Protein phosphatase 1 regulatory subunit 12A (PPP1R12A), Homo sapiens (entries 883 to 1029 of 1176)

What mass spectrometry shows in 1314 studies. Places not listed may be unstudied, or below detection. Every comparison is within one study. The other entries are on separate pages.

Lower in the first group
• YME1L siRNA vs control siRNA, in wild type — mitochondria isolated from human HEK293 cells — 1.6-fold (n=3)
• serum-free substitute vs fetal bovine serum at seeding, 1 week culture — 3D spheroids of primary human hepatocytes — quantified only in FBS week 1 (n=4)
• Ngn2-induced neurons (18 days) vs hiPSCs — human hiPSC-derived Ngn2-induced neurons vs human hiPSCs — 2.2-fold (n=2)
• 9 days of differentiation vs undifferentiated iPSCs — human iPSC-derived NGN2-induced glial-free excitatory neurons (igNeurons) differentiated from iPSCs — 3.2-fold (n=3)
• day 40 neurons vs undifferentiated iPSCs — human iPSC-derived NGN2-induced glial-free excitatory neurons (igNeurons) differentiated from iPSCs — 4.4-fold (n=3)
• day 7 of neuronal induction vs undifferentiated iPSCs — human iPSC-derived cells carrying doxycycline-inducible NGN2, cultured feeder-free — 3-fold (n=3)
• day 14 of neuronal induction vs undifferentiated iPSCs — human iPSC-derived cells carrying doxycycline-inducible NGN2, cultured feeder-free — 3.4-fold (n=3)
• iPSC 201B7 vs parental dermal fibroblasts — human induced pluripotent stem cells 201B7 vs human dermal fibroblasts HDF1388 in culture — 2.2-fold (n=3)
• aneurysm tissue without thrombus vs control aorta — infrarenal abdominal aorta tissue from human adults — 3.9-fold (n=5)
• day 3 of neuronal differentiation vs undifferentiated iPSCs — human KOLF2.1J iPSCs differentiated into neurons in culture — 2.1-fold (n=5)
• day 7 of neuronal differentiation vs undifferentiated iPSCs — human KOLF2.1J iPSCs differentiated into neurons in culture — 2.7-fold (n=5)
• day 10 of neuronal differentiation vs undifferentiated iPSCs — human KOLF2.1J iPSCs differentiated into neurons in culture — 2.7-fold (n=5)
• day 14 of neuronal differentiation vs undifferentiated iPSCs — human KOLF2.1J iPSCs differentiated into neurons in culture — 2.8-fold (n=5); this study has 2 more such comparisons
• day 3 vs day 0 of doxycycline-induced NGN3 differentiation — human NGN3-inducible iPSC-derived neurons (NGN3m line) differentiated in culture — 1.7-fold (n=3)
• day 5 vs day 0 of doxycycline-induced NGN3 differentiation — human NGN3-inducible iPSC-derived neurons (NGN3m line) differentiated in culture — 2.6-fold (n=3)
• day 5 vs day 3 of doxycycline-induced NGN3 differentiation — human NGN3-inducible iPSC-derived neurons (NGN3m line) differentiated in culture — 1.6-fold (n=3)
• HSV-1 (MOI 0.1, 5 days) vs mock infection — human iPSC-derived (KOLF2.1J) neurons differentiated for 21 days — 1.7-fold (n=3)
• HSV-1 (MOI 1, 5 days) vs mock infection — human iPSC-derived (KOLF2.1J) neurons differentiated for 21 days — 1.6-fold (n=3)
• day 7 of differentiation vs day 0 iPSCs — human Ff-I01 iPSCs differentiated into hepatocyte-like cells in 2D culture — 1.4-fold (n=3)
• day 11 of differentiation vs day 0 iPSCs — human Ff-I01 iPSCs differentiated into hepatocyte-like cells in 2D culture — 1.5-fold (n=3)
• day 13 of differentiation vs day 0 iPSCs — human Ff-I01 iPSCs differentiated into hepatocyte-like cells in 2D culture — 1.4-fold (n=3)
• pitavastatin (24 h) vs DMSO, in BRAF-inhibitor resistant cells — human K029A melanoma cells — 1.3-fold (n=3)
• ATP6V1E1 knockdown vs non-targeting control — lysosomes isolated by Lyso-IP from human K562 CRISPRi cells (total lysosomal extract) — 1.6-fold (n=3)
• RUNX1 depletion vs control — RNA-crosslinked protein interphase (OOPS) from human KU812 cells — 1.6-fold (n=3)
• fibrotic honeycomb airways vs non-fibrotic control airways — airway cells laser-microdissected from human lung tissue sections — 2.4-fold (n=6)
• co-culture with neural progenitor cells vs spheroids alone — human MCF-7 breast cancer cells FACS-sorted from 3D spheroids — 1.4-fold (n=4)
• 100 nM crenolanib vs DMSO control — extracellular vesicles secreted by human MOLM-14 acute myeloid leukemia cells — 2.1-fold (n=3)
• 10 nM crenolanib plus 50 nM HPI-1 vs DMSO control — extracellular vesicles secreted by human MOLM-14 acute myeloid leukemia cells — 1.7-fold (n=3)
• differentiation time point 10 vs time point 1 — human iPSC-derived patterned motor neurons — 2.5-fold (n=2)
• day 21 neural stem cells vs day 0 iPSCs — 3D neural stem cell spheroids derived from human SBAD2 iPSCs by neural induction vs human SBAD2 induced pluripotent stem cells — 2.2-fold (n=5)
• prostate cancer (all five grades pooled) vs benign prostatic hyperplasia — prostate tissue from men after radical prostatectomy — 1.7-fold (n=5)
• day 18 vs day 0 of neuronal induction, 3D culture — human ReNcell neural stem cells differentiated into neurons — 1.5-fold (n=2)
• rosiglitazone vs DMSO (8 days) — in vitro differentiated human SGBS adipocytes — 1.5-fold (n=3)
• 2 days after wounding vs 1 day after wounding — full-thickness skin biopsies from leg wounds of healthy older adults — 1.5-fold (n=14)
• 7 days after wounding vs 1 day after wounding — full-thickness skin biopsies from leg wounds of healthy older adults — 1.6-fold (n=14)
• Semliki Forest virus infection vs mock — human THP-1 cells — 3-fold (n=4)
• U266 EVs vs MM.1s EVs — extracellular vesicles from human U266 multiple myeloma cells vs extracellular vesicles from human MM.1s multiple myeloma cells — 2.6-fold (n=3)
• DON plus prostratin vs untreated — human U937 promonocytic cells — 1.3-fold (n=3)
• reconditioning with whole blood vs decellularized — tissue-engineered human veins — 1.5-fold (n=15)
• TA shRNA knockdown vs no knockdown, both with doxycycline for 9 days — human WaGa Merkel cell carcinoma cells — 1.5-fold (n=3)

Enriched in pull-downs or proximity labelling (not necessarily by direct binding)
• HA-SARS-CoV ORF9b pull-down vs control pull-down — anti-HA pull-downs from human A549 cells expressing HA-tagged viral proteins — 16-fold (n=4)
• V5-MX2 pull-down vs V5-EGFP pull-down, both after IFNα — anti-V5 pull-downs from human A549 cells expressing doxycycline-induced V5-tagged proteins — 6.6-fold (n=3)
• biotin labeling vs no biotin, both after bafilomycin A1 pretreatment — streptavidin pull-downs from human cells expressing miniTurbo-OPTN-GFP — 10-fold (n=4)
• FLAG-TurboID-UPF1 vs FLAG-TurboID alone, in SMG7 knockout cells — streptavidin pull-downs of biotinylated proteins from human Flp-In T-REx 293 cells expressing FLAG-TurboID constructs — quantified only in UPF1 SMG7 KO (n=3)
• FLAG-TurboID-UPF1 vs FLAG-TurboID alone, in SMG7 knockout cells with SMG5 knockdown — streptavidin pull-downs of biotinylated proteins from human Flp-In T-REx 293 cells expressing FLAG-TurboID constructs — quantified only in UPF1 KO+SMG5 KD (n=3)
• anti-PP1 pull-down vs control IgG, mock-infected, 96 h — co-immunoprecipitates from human foreskin fibroblasts (HFF) — quantified only in PP1 mock 96 h (n=3)
• PP1alpha pull-down vs GFP alone — Strep-Tactin pull-downs from human HEK293 Flp-In T-REx cells stably expressing Strep-HA tagged bait proteins — 7-fold (n=3)
• nsp1-BioID2 pull-down vs BioID2-HA control pull-down — streptavidin pull-downs of biotinylated proteins from human HEK293 cells expressing BioID2 fusions — 7.4-fold (n=2)
• RNPS1 C-terminal deletion-TurboID vs NLS-TurboID control — streptavidin pull-downs of biotinylated proteins from human HEK293 Flp-In T-REx cells expressing FLAG-TurboID constructs — quantified only in RNPS1 DelC (n=4)
• APEX2-CFTR WT pull-down vs non-transfected cells — streptavidin pull-downs of biotinylated proteins from human HEK293 cells — 24-fold (n=3)
• APEX-ABCC4 vs knockout cells without APEX construct, DMSO-treated — streptavidin pull-downs of APEX-ABCC4 proximity labeling in ABCC4-knockout HEK293 cells — quantified only in ABCC4 DMSO (n=2)
• MAGOH-Δ37 pull-down vs anti-FLAG control — anti-FLAG pull-downs from human HEK-293 cells — 2.3-fold (n=3)
• anti-SSBP1 antibody vs control IgG — antibody-guided proximity-labeling pull-downs from human HEK293T cells — 37-fold (n=3)
• anti-TOMM20 antibody vs control IgG — antibody-guided proximity-labeling pull-downs from human HEK293T cells — 22-fold (n=3)
• APEX2-SEC12 vs APEX2 alone, in TECPR2 mutant cells — human 293T cells expressing APEX2 alone or APEX2-tagged ER exit site components — quantified only in MUT SEC12 (n=4)
• APEX2-SEC13 vs APEX2 alone, in TECPR2 mutant cells — human 293T cells expressing APEX2 alone or APEX2-tagged ER exit site components — quantified only in MUT SEC13 (n=4)
• APEX2-SEC16A vs APEX2 alone, in TECPR2 mutant cells — human 293T cells expressing APEX2 alone or APEX2-tagged ER exit site components — quantified only in MUT SEC16A (n=4)
• APEX2-SEC23A vs APEX2 alone, in TECPR2 mutant cells — human 293T cells expressing APEX2 alone or APEX2-tagged ER exit site components — quantified only in MUT SEC23A (n=4); this study has 3 more such comparisons
• miniTurbo-CSNK1G1 (30 min biotin) vs miniTurbo-V5 alone (60 min biotin) — streptavidin pull-downs from human HEK293T cells — 3-fold (n=3)
• APEX2-HspB2 with equimolar HspB3 vs APEX2-NLS control — streptavidin pull-downs of biotinylated proteins from human HEK293T cells — 2.3-fold (n=2)
• TRMT112-BirA* pull-down vs BirA* alone — BioID streptavidin pull-downs from human HEK293T cells — 3.2-fold (n=5)
• TRMT112-BirA* pull-down vs eGFP-BirA* — BioID streptavidin pull-downs from human HEK293T cells — 3.7-fold (n=5)
• induced MC089-FLAG pull-down vs empty vector pull-down — anti-FLAG pull-downs from human HEK293T cells — 2.2-fold (n=4)
• BirA-TRIM2 wild type vs BirA alone, both with proteasome inhibitor — streptavidin pull-downs of biotinylated AviTag-ubiquitin from human HEK293T cells co-expressing HA-BirA fusions — 3.9-fold (n=4)
• BirA-TRIM2 wild type vs BirA alone, no proteasome inhibitor — streptavidin pull-downs of biotinylated AviTag-ubiquitin from human HEK293T cells co-expressing HA-BirA fusions — 3.3-fold (n=2)
• split TurboID tau repeat domain proximity labeling vs mock transfection — streptavidin pull-downs of biotinylated proteins from human HEK293T cells — quantified only in split TurboID TauRD (n=6)
• MCP-BEL1-VP16x2 pull-down vs unfused MCP pull-down — anti-FLAG pull-downs from human HEK293T cells expressing dCas9 and a CXCR4-targeting gRNA — quantified only in BEL1-VP16x2 (n=4)
• MCP-VP16x2-BEL1 pull-down vs unfused MCP pull-down — anti-FLAG pull-downs from human HEK293T cells expressing dCas9 and a CXCR4-targeting gRNA — quantified only in VP16x2-BEL1 (n=4)
• MCP-E1A-HSF1-MLLx3 pull-down vs unfused MCP pull-down — anti-FLAG pull-downs from human HEK293T cells expressing dCas9 and a CXCR4-targeting gRNA — quantified only in E1A-HSF1-MLLx3 (n=4)
• MCP-VIRF2-ICP4-11-MLLx3 pull-down vs unfused MCP pull-down — anti-FLAG pull-downs from human HEK293T cells expressing dCas9 and a CXCR4-targeting gRNA — quantified only in VIRF2-ICP4-MLLx3 (n=4)
• anti-AAK1 IP from wild-type vs AAK1 knockout cells — anti-AAK1 immunoprecipitates from human hTERT RPE1 cells — 10-fold (n=4)
• AS25 monobody pull-down vs HA4 Y87A control monobody pull-down — streptavidin pull-downs with biotinylated monobodies from human K562 cell lysate — 5.2-fold (n=3)
• V5-FLI1 wild-type pull-down vs untransduced cells — anti-V5 pull-downs from human MEG-01 megakaryoblastic cells — 2.1-fold (n=4)
• IFNAR2-TurboID vs Lyn11-GFP-TurboID, no IFN-α2 — streptavidin pull-downs of biotinylated proteins from human MRC-5/hTERT lung fibroblasts expressing TurboID fusions — 4-fold (n=3)
• IFNAR2-TurboID vs Lyn11-GFP-TurboID, both with IFN-α2 for 20 min — streptavidin pull-downs of biotinylated proteins from human MRC-5/hTERT lung fibroblasts expressing TurboID fusions — 4.4-fold (n=3)
• IFNAR2-TurboID vs Lyn11-GFP-TurboID, both with IFN-α2 for 60 min — streptavidin pull-downs of biotinylated proteins from human MRC-5/hTERT lung fibroblasts expressing TurboID fusions — 3.7-fold (n=3)
• endocytosed biotinylated capture vs control capture, hypoxia — streptavidin pull-downs from patient-derived glioblastoma culture U3047MG — 7.1-fold (n=3)
• APEX2-CCNF biotinylation with biotin-phenol vs without biotin-phenol — streptavidin pull-downs from human SH-SY5Y cells stably expressing myc-APEX2-CCNF — quantified only in with biotin-phenol (n=3)
• poly(I:C) vs poly(C) — nucleic acid affinity pull-downs from lysates of human THP-1 cells — quantified only in poly(I:C) (n=4)
• MX2-TurboID fusion vs TurboID released from MX2 (T2A control), no interferon — streptavidin pull-downs of biotinylated proteins from human U87-MG cells expressing doxycycline-induced MX2 constructs with TurboID — 4-fold (n=4)
• MX2-TurboID fusion vs TurboID released from MX2 (T2A control), both infected with HSV-1 — streptavidin pull-downs of biotinylated proteins from human U87-MG cells expressing doxycycline-induced MX2 constructs with TurboID — 4-fold (n=4)
• FRS2-APEX2 pull-down vs FRS2-mNeonGreen no-APEX control, in serum-free medium — streptavidin pull-downs of biotin-phenol-labeled proteins from human UW228 medulloblastoma cells expressing FRS2 fusions — 2.3-fold (n=3)

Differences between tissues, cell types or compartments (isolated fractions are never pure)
• late vs early endosomes, infected without amphotericin B — Homo sapiens A549 cells — 2.4-fold lower (n=3)
• anion exchange early peak vs protein extract — guanidine-HCl extracts of thoracic aortic aneurysm tissue from patients — 6.4-fold higher (n=3)
• anion exchange late peak vs early peak — guanidine-HCl extracts of thoracic aortic aneurysm tissue from patients — 8.7-fold lower (n=3)
• heparin cation exchange peak vs protein extract — guanidine-HCl extracts of thoracic aortic aneurysm tissue from patients — 4.4-fold higher (n=4)
• cancer-associated fibroblasts vs cancer cell lines — Homo sapiens — 1.9-fold higher (n=3)
• nucleus vs cytosol, resting cells — Homo sapiens CD4+ T cells — 1.8-fold lower (n=3)
• membrane/organelle fraction vs cytosol, resting cells — Homo sapiens CD4+ T cells — 2.5-fold lower (n=3)
• nucleus vs cytoplasm in mock-infected cells — Homo sapiens cultured cells — 2.8-fold higher (n=4)
• cultured fibroblasts vs cultured keratinocytes — Homo sapiens — 1.9-fold higher (n=5)
• fibroblasts vs embryonic stem cells — Homo sapiens — 1.6-fold higher (n=3)
• fibroblastic foci vs IPF alveoli — laser-capture microdissected formalin-fixed lung tissue from humans — 4.5-fold higher (n=12)
• fibroblasts vs iPSCs — Homo sapiens — 1.9-fold higher (n=3)
• foreskin fibroblasts vs H9 embryonic stem cells — Homo sapiens — 1.7-fold higher (n=3)
• foreskin fibroblasts vs HS980 embryonic stem cells — Homo sapiens — 1.7-fold higher (n=3)
• nuclear fraction vs cytoplasmic fraction — Homo sapiens HEK293F cells — 1.9-fold higher (n=4)
• microsomes vs cell lysate — human HEK293T cells expressing cleavable epitope-tagged REEP5 — 1.5-fold lower (n=3)
• HepG2 cells vs PH5CH hepatocytes — Homo sapiens — 1.7-fold lower (n=3)
• HT-29 cells vs iPSCs — Homo sapiens — 1.4-fold lower (n=3)
• hiPS cells vs HEK293 cells, both carrying inducible KRAB-dCas9 — Homo sapiens — 3.3-fold higher (n=3)
• neurites vs somata, wild-type ZNF804A — Homo sapiens iPSC-derived cortical neurons — 1.6-fold higher (n=5)
• 100,000 g pellet vs 10,000 g pellet — extracellular vesicles from conditioned medium of human Jurkat cells — 2.4-fold lower (n=3)
• nucleus vs whole cell input — human neural stem cells — 2.2-fold higher (n=4)
• nucleus vs cytosol — human neural stem cells — 2.4-fold higher (n=4)
• stroma vs tumor epithelium — Homo sapiens — 3-fold higher (n=15)

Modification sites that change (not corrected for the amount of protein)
• S299 phosphorylation (O14974): SARS-CoV-2 infection (24 h) vs mock — human A549-ACE2 cells — 6.1-fold higher (n=3)
• S299 phosphorylation (O14974): 30 min anti-IgM stimulation vs unstimulated, both with DMSO solvent — human BL-2 Burkitt lymphoma cells — 1.4-fold higher (n=2)
• S299 phosphorylation (O14974): Salmonella infection (30 min) vs uninfected — human HCT116 cells — 2.1-fold higher (n=3)
• S299 phosphorylation (O14974): Salmonella infection (2 h) vs uninfected — human HCT116 cells — 2.8-fold higher (n=3)
• S299 phosphorylation (O14974): PIM3 overexpression vs control — human liver cancer cells — 3.1-fold higher (n=3)
• S299 phosphorylation (O14974): USP7 inhibitor (4 h) vs untreated — human retinal pigment epithelial cells — 1.4-fold higher (n=2)
• S299 phosphorylation (O14974): okadaic acid vs untreated — human retinal pigment epithelial cells — 1.5-fold higher (n=3)
• S299 phosphorylation (O14974): DYRK1B-SFB overexpression (doxycycline, 36 h) vs DYRK1B control line — human RPE1 epithelial cells — 1.7-fold higher (n=2)
• S299 phosphorylation (O14974): 2 µM rosiglitazone vs solvent control — differentiated human SGBS adipocytes at day 12 — 2.2-fold lower (n=4)
• S299 phosphorylation (O14974): differentiated adipocytes (solvent) vs preadipocytes — differentiated human SGBS adipocytes at day 12 vs human SGBS preadipocytes — 2.6-fold lower (n=4)
• S299 phosphorylation (O14974): 4 days vs 0 min of differentiation — human pluripotent stem cells differentiating into cerebral organoids — 1.4-fold lower (n=4)
• S299 phosphorylation (O14974): lipid-tethered Siglec-9 glycopolypeptide vs vehicle, both with LPS for 5 min — CMAS knockout THP-1 macrophages stimulated with LPS — 2.5-fold higher (n=3)
• S304 phosphorylation (O14974): 4 days vs 0 min of differentiation — human pluripotent stem cells differentiating into cerebral organoids — 1.5-fold lower (n=4)
• S336 phosphorylation (O14974): TNF (3 h) vs DMSO vehicle — human U937 cells (control clones) — 9-fold higher (n=7)
• S409 phosphorylation (O14974): MRTX1257 (24 h) vs DMSO — human NCI-H358 lung cancer cells — 2-fold lower (n=4)
• S409 phosphorylation (O14974): MRTX1257 (24 h) vs DMSO — human MIA PaCa-2 pancreatic cancer cells — 1.5-fold lower (n=4)
• S409 phosphorylation (O14974): MRTX1257 (24 h) vs DMSO — human SW837 colorectal cancer cells — 1.3-fold lower (n=4)
• S422 phosphorylation (O14974): Prostetin (250 nM, 1 h) vs DMSO, both stimulated with bFGF — human D425 medulloblastoma cells — 1.6-fold lower (n=3)
• S422 phosphorylation (O14974): Salmonella infection (2 h) vs uninfected — human HCT116 cells — 1.8-fold higher (n=3)
• S422 phosphorylation (O14974): 2 µM rosiglitazone vs solvent control — differentiated human SGBS adipocytes at day 12 — 5.7-fold lower (n=4)
• S445 phosphorylation (O14974): prostaglandin E2 vs untreated — human primary CD8+ T cells — 4.9-fold lower (n=5)
• S445 phosphorylation (O14974): osimertinib-resistant AZR3 vs sensitive parental, both treated with 50 nM osimertinib for 1 h — human H1975 lung adenocarcinoma cells — 2.4-fold higher (n=3)
• S445 phosphorylation (O14974): osimertinib-resistant AZR4 vs sensitive parental, both treated with 50 nM osimertinib for 1 h — human H1975 lung adenocarcinoma cells — 1.8-fold higher (n=3)
• S445 phosphorylation (O14974): MRTX1257 (24 h) vs DMSO — human NCI-H358 lung cancer cells — 1.3-fold higher (n=4)
• S445 phosphorylation (O14974): cisplatin for 24 h vs untreated, V5-CT45 cells — human OVCAR5 ovarian cancer cells — 2.2-fold lower (n=4)
• S445 phosphorylation (O14974): vvDD-IL2 vaccinia virus infection vs mock — human PANC-1 pancreatic carcinoma cells — 1.4-fold lower (n=4)
• S445 phosphorylation (O14974): USP7 inhibitor (2 h) vs untreated — human retinal pigment epithelial cells — 1.6-fold lower (n=3)
• S445 phosphorylation (O14974): USP7 inhibitor (4 h) vs untreated — human retinal pigment epithelial cells — 1.7-fold lower (n=2)
• S445 phosphorylation (O14974): DYRK1B-SFB overexpression (doxycycline, 36 h) vs DYRK1B control line — human RPE1 epithelial cells — 1.5-fold higher (n=2)
• S445 phosphorylation (O14974): 2 µM rosiglitazone vs solvent control — differentiated human SGBS adipocytes at day 12 — 1.7-fold lower (n=4)
• S445 phosphorylation (O14974): 8 days vs 0 min of differentiation — human pluripotent stem cells differentiating into cerebral organoids — 1.5-fold higher (n=4)
• S445 phosphorylation (O14974): MRTX1257 (24 h) vs DMSO — human SW837 colorectal cancer cells — 1.4-fold higher (n=4)
• S472 phosphorylation (O14974): vvDD-IL2 vaccinia virus infection vs mock — human PANC-1 pancreatic carcinoma cells — 1.5-fold lower (n=4)
• S473 phosphorylation (O14974): 10% serum (10 min) vs untreated — human DLD-1 cells — 2.7-fold lower (n=4)
• S473 phosphorylation (O14974): vvDD-IL2 vaccinia virus infection vs mock — human PANC-1 pancreatic carcinoma cells — 1.4-fold lower (n=4)
• S507 phosphorylation (O14974): hypoxia and glucose deprivation vs normoxia and glucose-replete — human 5637 bladder cancer cells — 2.7-fold lower (n=3)
• S507 phosphorylation (O14974): 30 min anti-IgM stimulation vs unstimulated, both with DMSO solvent — human BL-2 Burkitt lymphoma cells — 3.8-fold higher (n=2)
• S507 phosphorylation (O14974): 10% serum (10 min) vs untreated — human BT-474 cells — 3.1-fold higher (n=4)
• S507 phosphorylation (O14974): 10% serum (10 min) vs untreated — human cardiac myocytes (HCM) in culture — 2.4-fold higher (n=4)
• S507 phosphorylation (O14974): VEGFA (5 min) vs untreated — human coronary artery endothelial cells in culture — 9.7-fold higher (n=4)
• S507 phosphorylation (O14974): VEGFA (15 min) vs untreated — human coronary artery endothelial cells in culture — 12-fold higher (n=4)